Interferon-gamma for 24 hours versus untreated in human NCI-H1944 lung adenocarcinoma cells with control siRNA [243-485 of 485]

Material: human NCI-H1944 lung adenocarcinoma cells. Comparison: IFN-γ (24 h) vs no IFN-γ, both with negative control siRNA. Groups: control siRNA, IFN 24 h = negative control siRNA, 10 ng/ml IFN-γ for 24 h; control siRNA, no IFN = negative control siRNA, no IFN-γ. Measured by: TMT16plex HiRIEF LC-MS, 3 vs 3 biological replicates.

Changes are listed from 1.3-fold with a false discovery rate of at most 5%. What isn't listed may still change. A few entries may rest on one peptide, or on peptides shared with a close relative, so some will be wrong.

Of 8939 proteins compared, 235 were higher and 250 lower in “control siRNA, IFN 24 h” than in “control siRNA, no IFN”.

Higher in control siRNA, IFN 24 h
Gene	Protein id	Description	Fold	Replicates agreeing
CASP4	P49662	Caspase-4	1.6×	3/3
HLA-C	P10321	HLA class I histocompatibility antigen, C alpha chain	1.6×	3/3
ACY3	Q96HD9	N-acyl-aromatic-L-amino acid amidohydrolase (carboxylate-forming)	1.6×	3/3
ABCB1	P08183	ATP-dependent translocase ABCB1	1.5×	3/3
ABCB11	O95342	Bile salt export pump	1.5×	3/3
FAS	P25445	Tumor necrosis factor receptor superfamily member 6	1.5×	3/3
STX11	O75558	Syntaxin-11	1.5×	3/3
CD47	Q08722	Leukocyte surface antigen CD47	1.5×	3/3
AP5B1	Q2VPB7	AP-5 complex subunit beta-1	1.5×	3/3
C1R	P00736	Complement C1r subcomponent	1.5×	3/3
VPS9D1	Q9Y2B5	VPS9 domain-containing protein 1	1.5×	3/3
IFIT5	Q13325	Interferon-induced protein with tetratricopeptide repeats 5	1.5×	3/3
ACSL5	Q9ULC5	Long-chain-fatty-acid--CoA ligase 5	1.5×	3/3
RSAD2	Q8WXG1	S-adenosylmethionine-dependent nucleotide dehydratase RSAD2	1.5×	3/3
MRAS	O14807	Ras-related protein M-Ras	1.5×	3/3
SLC37A1	P57057	Glucose-6-phosphate exchanger SLC37A1	1.5×	3/3
TRIM31	Q9BZY9	E3 ubiquitin-protein ligase TRIM31	1.5×	3/3
DENND5A	Q6IQ26	DENN domain-containing protein 5A	1.5×	3/3
RNF114	Q9Y508	E3 ubiquitin-protein ligase RNF114	1.5×	3/3
BAZ1A	Q9NRL2	Bromodomain adjacent to zinc finger domain protein 1A	1.5×	3/3
MAX	P61244	Protein max	1.5×	3/3
OAS3	Q9Y6K5	2'-5'-oligoadenylate synthase 3	1.5×	3/3
MAGEA1	P43355	Melanoma-associated antigen 1	1.5×	3/3
NT5C3A	Q9H0P0	Cytosolic 5'-nucleotidase 3A	1.5×	3/3
NEBL	O76041	Nebulette	1.5×	3/3
STAT5A	P42229	Signal transducer and activator of transcription 5A	1.4×	3/3
POLR1D	POLR1D	RNA polymerase I and III subunit D	1.4×	3/3
RPS6KA6	Q9UK32	Ribosomal protein S6 kinase alpha-6	1.4×	3/3
PCDH7	O60245	Protocadherin-7	1.4×	3/3
HK2	P52789	Hexokinase-2	1.4×	3/3
DHX58	Q96C10	ATP-dependent RNA helicase DHX58	1.4×	3/3
DUSP1	P28562	Dual specificity protein phosphatase 1	1.4×	3/3
TRIM38	O00635	E3 ubiquitin-protein ligase TRIM38	1.4×	3/3
ARAP2	Q8WZ64	Arf-GAP with Rho-GAP domain, ANK repeat and PH domain-containing protein 2	1.4×	3/3
C15orf48	C15orf48	chromosome 15 open reading frame 48	1.4×	3/3
DNTTIP1	Q9H147	Deoxynucleotidyltransferase terminal-interacting protein 1	1.4×	3/3
CBR3	O75828	Carbonyl reductase [NADPH] 3	1.4×	3/3
ARHGEF35	A5YM69	Rho guanine nucleotide exchange factor 35	1.4×	3/3
PSME2	Q9UL46	Proteasome activator complex subunit 2	1.4×	3/3
PDK4	Q16654	[Pyruvate dehydrogenase (acetyl-transferring)] kinase isozyme 4, mitochondrial	1.4×	3/3
VSNL1	P62760	Visinin-like protein 1	1.4×	3/3
TRA2A	Q13595	Transformer-2 protein homolog alpha	1.4×	3/3
GSDMD	P57764	Gasdermin-D	1.4×	3/3
RAB20	Q9NX57	Ras-related protein Rab-20	1.4×	3/3
TNFAIP3	P21580	Tumor necrosis factor alpha-induced protein 3	1.4×	3/3
C5orf15	C5orf15	chromosome 5 open reading frame 15	1.4×	3/3
TMEM41A	Q96HV5	Transmembrane protein 41A	1.4×	3/3
ATXN7	O15265	Ataxin-7	1.4×	3/3
TGM2	P21980	Protein-glutamine gamma-glutamyltransferase 2	1.4×	3/3
SH2B2	O14492	SH2B adapter protein 2	1.4×	3/3
IFIT1	P09914	Antiviral innate immune response effector IFIT1	1.4×	3/3
PXDC1	Q5TGL8	PX domain-containing protein 1	1.4×	3/3
NFIL3	Q16649	Nuclear factor interleukin-3-regulated protein	1.4×	3/3
MIDEAS	Q6PJG2	Mitotic deacetylase-associated SANT domain protein	1.4×	3/3
CDYL2	Q8N8U2	Chromodomain Y-like protein 2	1.4×	3/3
NFKBIA	P25963	NF-kappa-B inhibitor alpha	1.4×	3/3
DENND4A	Q7Z401	C-myc promoter-binding protein	1.4×	3/3
MB21D2	Q8IYB1	Nucleotidyltransferase MB21D2	1.4×	3/3
DNAH12	Q6ZR08	Dynein axonemal heavy chain 12	1.4×	3/3
PSME1	Q06323	Proteasome activator complex subunit 1	1.4×	3/3
HELZ2	Q9BYK8	3'-5' exoribonuclease HELZ2	1.4×	3/3
DPP4	P27487	Dipeptidyl peptidase 4	1.4×	3/3
PIK3AP1	Q6ZUJ8	Phosphoinositide 3-kinase adapter protein 1	1.4×	3/3
ERAP1	Q9NZ08	Endoplasmic reticulum aminopeptidase 1	1.4×	3/3
FABP5	Q01469	Fatty acid-binding protein 5	1.4×	3/3
ITPKC	Q96DU7	Inositol-trisphosphate 3-kinase C	1.4×	3/3
ZNF280C	Q8ND82	Zinc finger protein 280C	1.4×	3/3
CA13	Q8N1Q1	Carbonic anhydrase 13	1.4×	3/3
FBXO7	Q9Y3I1	F-box only protein 7	1.4×	3/3
DDX60	Q8IY21	Probable ATP-dependent RNA helicase DDX60	1.4×	3/3
DDIT3	DDIT3	DNA damage inducible transcript 3	1.4×	3/3
DTX3L	Q8TDB6	E3 ubiquitin-protein ligase DTX3L	1.4×	3/3
RBCK1	Q9BYM8	RanBP-type and C3HC4-type zinc finger-containing protein 1	1.4×	3/3
SAMD9	Q5K651	Sterile alpha motif domain-containing protein 9	1.4×	3/3
TDRD7	Q8NHU6	Tudor domain-containing protein 7	1.4×	3/3
CIR1	Q86X95	Corepressor interacting with RBPJ 1	1.4×	3/3
FAM20A	Q96MK3	Pseudokinase FAM20A	1.4×	3/3
EPB41L2	O43491	Band 4.1-like protein 2	1.3×	3/3
IFI35	P80217	Interferon-induced 35 kDa protein	1.3×	3/3
LMTK2	Q8IWU2	Serine/threonine-protein kinase LMTK2	1.3×	3/3
APOBEC3F	Q8IUX4	DNA dC->dU-editing enzyme APOBEC-3F	1.3×	3/3
USP42	Q9H9J4	Ubiquitin carboxyl-terminal hydrolase 42	1.3×	3/3
DDX60L	Q5H9U9	Probable ATP-dependent RNA helicase DDX60-like	1.3×	3/3
TAPBP	O15533	Tapasin	1.3×	3/3
SLFN11	Q7Z7L1	Schlafen family member 11	1.3×	3/3
SEC16B	Q96JE7	Protein transport protein Sec16B	1.3×	3/3
GUK1	Q16774	Guanylate kinase	1.3×	3/3
TOPORS	Q9NS56	E3 ubiquitin-protein ligase Topors	1.3×	3/3
HNF4G	Q14541	Hepatocyte nuclear factor 4-gamma	1.3×	3/3
STING1	Q86WV6	Stimulator of interferon genes protein	1.3×	3/3
MYD88	Q99836	Myeloid differentiation primary response protein MyD88	1.3×	3/3
MLKL	Q8NB16	Mixed lineage kinase domain-like protein	1.3×	3/3
PI4K2B	Q8TCG2	Phosphatidylinositol 4-kinase type 2-beta	1.3×	3/3
FYTTD1	Q96QD9	UAP56-interacting factor	1.3×	3/3
IRF9	Q00978	Interferon regulatory factor 9	1.3×	3/3
MYO1G	B0I1T2	Unconventional myosin-Ig	1.3×	3/3
SGMS2	Q8NHU3	Phosphatidylcholine:ceramide cholinephosphotransferase 2	1.3×	3/3
PANX1	Q96RD7	Pannexin-1	1.3×	3/3
RIPK2	O43353	Receptor-interacting serine/threonine-protein kinase 2	1.3×	3/3
TRIM56	Q9BRZ2	E3 ubiquitin-protein ligase TRIM56	1.3×	3/3
ISG15	P05161	Ubiquitin-like protein ISG15	1.3×	3/3
LMO7	Q8WWI1	LIM domain only protein 7	1.3×	3/3
ARHGEF5	Q12774	Rho guanine nucleotide exchange factor 5	1.3×	3/3
SLFN5	Q08AF3	Schlafen family member 5	1.3×	3/3
DDO	Q99489	D-aspartate oxidase	1.3×	3/3
KDSR	Q06136	3-ketodihydrosphingosine reductase	1.3×	3/3
ZNFX1	Q9P2E3	NFX1-type zinc finger-containing protein 1	1.3×	3/3
ZC3H12B	Q5HYM0	Probable ribonuclease ZC3H12B	1.3×	3/3
MOV10	Q9HCE1	Helicase MOV-10	1.3×	3/3
PARP9	Q8IXQ6	Protein mono-ADP-ribosyltransferase PARP9	1.3×	3/3
GIMD1	P0DJR0	GTPase IMAP family member GIMD1	1.3×	3/3
FAM117B	Q6P1L5	Protein FAM117B	1.3×	3/3
NOCT	Q9UK39	Nocturnin	1.3×	3/3
COQ8B	Q96D53	Atypical kinase COQ8B, mitochondrial	1.3×	3/3

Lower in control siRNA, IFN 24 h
Gene	Accession	Description	Fold	Replicates agreeing
CHI3L2	Q15782	Chitinase-3-like protein 2	1.4×	3/3
CST3	P01034	Cystatin-C	1.4×	3/3
HAVCR1	Q96D42	Hepatitis A virus cellular receptor 1	1.4×	3/3
SHROOM3	Q8TF72	Protein Shroom3	1.4×	3/3
PTPN18	Q99952	Tyrosine-protein phosphatase non-receptor type 18	1.4×	3/3
RNF187	Q5TA31	E3 ubiquitin-protein ligase RNF187	1.4×	3/3
NCAM2	O15394	Neural cell adhesion molecule 2	1.4×	3/3
DEPDC7	Q96QD5	DEP domain-containing protein 7	1.4×	3/3
SMOC1	Q9H4F8	SPARC-related modular calcium-binding protein 1	1.4×	3/3
ABHD4	Q8TB40	(Lyso)-N-acylphosphatidylethanolamine lipase	1.4×	3/3
SLC46A3	Q7Z3Q1	Lysosomal proton-coupled steroid conjugate and bile acid symporter SLC46A3	1.4×	3/3
GJA1	P17302	Gap junction alpha-1 protein	1.4×	3/3
SMPDL3A	Q92484	Cyclic GMP-AMP phosphodiesterase SMPDL3A	1.4×	3/3
FXYD2	P54710	Sodium/potassium-transporting ATPase subunit gamma	1.4×	3/3
CC2D2A	Q9P2K1	Coiled-coil and C2 domain-containing protein 2A	1.4×	3/3
TCHP	Q9BT92	Trichoplein keratin filament-binding protein	1.4×	3/3
ST6GAL1	P15907	Beta-galactoside alpha-2,6-sialyltransferase 1	1.4×	3/3
HYAL1	Q12794	Hyaluronidase-1	1.4×	3/3
MIOX	Q9UGB7	Inositol oxygenase	1.4×	3/3
TNFAIP8L1	Q8WVP5	Tumor necrosis factor alpha-induced protein 8-like protein 1	1.4×	3/3
AMOTL1	Q8IY63	Angiomotin-like protein 1	1.4×	3/3
LRP11	Q86VZ4	Low-density lipoprotein receptor-related protein 11	1.4×	3/3
SIDT2	Q8NBJ9	SID1 transmembrane family member 2	1.4×	3/3
DUSP16	Q9BY84	Dual specificity protein phosphatase 16	1.4×	3/3
SQLE	Q14534	Squalene monooxygenase	1.4×	3/3
CEBPZOS	A8MTT3	Protein CEBPZOS	1.4×	3/3
GAL3ST1	Q99999	Galactosylceramide sulfotransferase	1.4×	3/3
ANO3	Q9BYT9	Anoctamin-3	1.4×	3/3
ARHGAP11A	Q6P4F7	Rho GTPase-activating protein 11A	1.4×	3/3
DAAM1	Q9Y4D1	Disheveled-associated activator of morphogenesis 1	1.4×	3/3
HMGCR	P04035	3-hydroxy-3-methylglutaryl-coenzyme A reductase	1.4×	3/3
ATP13A2	Q9NQ11	Polyamine-transporting ATPase 13A2	1.4×	3/3
LOXL2	Q9Y4K0	Lysyl oxidase homolog 2	1.4×	3/3
IGFBP1	P08833	Insulin-like growth factor-binding protein 1	1.4×	3/3
MLPH	Q9BV36	Melanophilin	1.4×	3/3
TGFBI	Q15582	Transforming growth factor-beta-induced protein ig-h3	1.4×	3/3
QSOX1	O00391	Sulfhydryl oxidase 1	1.4×	3/3
RBIS	Q8N0T1	Ribosomal biogenesis factor	1.4×	3/3
CCL5	P13501	C-C motif chemokine 5	1.4×	3/3
DEPTOR	Q8TB45	DEP domain-containing mTOR-interacting protein	1.4×	3/3
PDZK1	Q5T2W1	Na(+)/H(+) exchange regulatory cofactor NHE-RF3	1.4×	3/3
ALAS1	P13196	5-aminolevulinate synthase, non-specific, mitochondrial	1.4×	3/3
ARL4C	P56559	ADP-ribosylation factor-like protein 4C	1.4×	3/3
TCF7	P36402	Transcription factor 7	1.4×	3/3
EPHB3	P54753	Ephrin type-B receptor 3	1.4×	3/3
ZNF664	Q8N3J9	Zinc finger protein 664	1.4×	3/3
JOSD1	Q15040	Josephin-1	1.4×	3/3
MREG	Q8N565	Melanoregulin	1.4×	3/3
HPS6	Q86YV9	BLOC-2 complex member HPS6	1.4×	3/3
TNIP3	Q96KP6	TNFAIP3-interacting protein 3	1.4×	3/3
FADS2	O95864	Acyl-CoA 6-desaturase	1.4×	3/3
SPP1	P10451	Osteopontin	1.4×	3/3
ETNK1	Q9HBU6	Ethanolamine kinase 1	1.4×	3/3
TSPYL1	Q9H0U9	Testis-specific Y-encoded-like protein 1	1.4×	3/3
GSTA2	P09210	Glutathione S-transferase A2	1.4×	3/3
PDZK1IP1	Q13113	PDZK1-interacting protein 1	1.4×	3/3
FILIP1	Q7Z7B0	Filamin-A-interacting protein 1	1.4×	3/3
TCN2	P20062	Transcobalamin-2	1.4×	3/3
CKS2	P33552	Cyclin-dependent kinases regulatory subunit 2	1.4×	3/3
IER5	Q5VY09	Immediate early response gene 5 protein	1.4×	3/3
GRHL1	Q9NZI5	Grainyhead-like protein 1 homolog	1.4×	3/3
SNAPC5	O75971	snRNA-activating protein complex subunit 5	1.4×	3/3
HPS5	Q9UPZ3	BLOC-2 complex member HPS5	1.4×	3/3
ODF2	Q5BJF6	Outer dense fiber protein 2	1.4×	3/3
ERBB3	P21860	Receptor tyrosine-protein kinase erbB-3	1.4×	3/3
PTTG1IP	P53801	Pituitary tumor-transforming gene 1 protein-interacting protein	1.4×	3/3
CCNB1	P14635	G2/mitotic-specific cyclin-B1	1.4×	3/3
SEMA3B	Q13214	Semaphorin-3B	1.4×	3/3
RASSF3	Q86WH2	Ras association domain-containing protein 3	1.4×	3/3
MRFAP1	Q9Y605	MORF4 family-associated protein 1	1.4×	3/3
TNS4	Q8IZW8	Tensin-4	1.4×	3/3
SRGN	P10124	Serglycin	1.4×	3/3
SLC39A1	Q9NY26	Zinc transporter ZIP1	1.4×	3/3
TCTN3	Q6NUS6	Tectonic-3	1.4×	3/3
NRP2	O60462	Neuropilin-2	1.4×	3/3
TNFRSF12A	Q9NP84	Tumor necrosis factor receptor superfamily member 12A	1.3×	3/3
RPGRIP1L	Q68CZ1	Protein fantom	1.3×	3/3
SKP2	Q13309	S-phase kinase-associated protein 2	1.3×	3/3
PSRC1	Q6PGN9	Proline/serine-rich coiled-coil protein 1	1.3×	3/3
NOG	Q13253	Noggin	1.3×	3/3
GABARAP	O95166	Gamma-aminobutyric acid receptor-associated protein	1.3×	3/3
FAM83B	Q5T0W9	Protein FAM83B	1.3×	3/3
MLF2	Q15773	Myeloid leukemia factor 2	1.3×	3/3
EFNA1	P20827	Ephrin-A1	1.3×	3/3
NEIL3	Q8TAT5	Endonuclease 8-like 3	1.3×	3/3
HSPG2	P98160	Basement membrane-specific heparan sulfate proteoglycan core protein	1.3×	3/3
STARD3	Q14849	StAR-related lipid transfer protein 3	1.3×	3/3
CENPE	Q02224	Centromere-associated protein E	1.3×	3/3
RAP1GAP	P47736	Rap1 GTPase-activating protein 1	1.3×	3/3
HOXB7	P09629	Homeobox protein Hox-B7	1.3×	3/3
TOB2	Q14106	Protein Tob2	1.3×	3/3
PRELID3B	Q9Y3B1	PRELI domain containing protein 3B	1.3×	3/3
NAALADL2	Q58DX5	Inactive N-acetylated-alpha-linked acidic dipeptidase-like protein 2	1.3×	3/3
TRIM35	Q9UPQ4	E3 ubiquitin-protein ligase TRIM35	1.3×	3/3
CPE	P16870	Carboxypeptidase E	1.3×	3/3
ZFHX4	Q86UP3	Zinc finger homeobox protein 4	1.3×	3/3
PHLDA3	Q9Y5J5	Pleckstrin homology-like domain family A member 3	1.3×	3/3
LAMB2	P55268	Laminin subunit beta-2	1.3×	3/3
SLC36A4	Q6YBV0	Neutral amino acid uniporter 4	1.3×	3/3
EDAR	Q9UNE0	Tumor necrosis factor receptor superfamily member EDAR	1.3×	3/3
SYBU	Q9NX95	Syntabulin	1.3×	3/3
PJA1	Q8NG27	E3 ubiquitin-protein ligase Praja-1	1.3×	3/3
RNF141	Q8WVD5	RING finger protein 141	1.3×	3/3
FEM1A	Q9BSK4	Protein fem-1 homolog A	1.3×	3/3
ARG1	P05089	Arginase-1	1.3×	3/3
TSPAN19	P0C672	Tetraspanin-19	1.3×	3/3
KIF20A	O95235	Kinesin-like protein KIF20A	1.3×	3/3
CDK4	P11802	Cyclin-dependent kinase 4	1.3×	3/3
CD14	P08571	Monocyte differentiation antigen CD14	1.3×	3/3
TCP11L2	Q8N4U5	T-complex protein 11-like protein 2	1.3×	3/3
PPL	O60437	Periplakin	1.3×	3/3
CCNB2	O95067	G2/mitotic-specific cyclin-B2	1.3×	3/3
KIAA0513	O60268	Uncharacterized protein KIAA0513	1.3×	3/3
ATP6V0A1	Q93050	V-type proton ATPase 116 kDa subunit a 1	1.3×	3/3
ULBP2	Q9BZM5	UL16-binding protein 2	1.3×	3/3
CDC42BPG	Q6DT37	Serine/threonine-protein kinase MRCK gamma	1.3×	3/3
VSIR	Q9H7M9	V-type immunoglobulin domain-containing suppressor of T-cell activation	1.3×	3/3
SLC51B	Q86UW2	Organic solute transporter subunit beta	1.3×	3/3
STYX	Q8WUJ0	Serine/threonine/tyrosine-interacting protein	1.3×	3/3
SLC7A11	Q9UPY5	Cystine/glutamate transporter	1.3×	3/3
STXBP4	Q6ZWJ1	Syntaxin-binding protein 4	1.3×	3/3
SCD	O00767	Stearoyl-CoA desaturase	1.3×	3/3
SLC38A9	Q8NBW4	Neutral amino acid transporter 9	1.3×	3/3
NFE2L1	Q14494	Endoplasmic reticulum membrane sensor NFE2L1	1.3×	3/3
PRIMA1	Q86XR5	Proline-rich membrane anchor 1	1.3×	3/3
HAO1	Q9UJM8	2-Hydroxyacid oxidase 1	1.3×	3/3
SLC16A4	O15374	Monocarboxylate transporter 5	1.3×	3/3
ATP6V0C	P27449	V-type proton ATPase 16 kDa proteolipid subunit c	1.3×	3/3
ABHD17C	Q6PCB6	Alpha/beta hydrolase domain-containing protein 17C	1.3×	3/3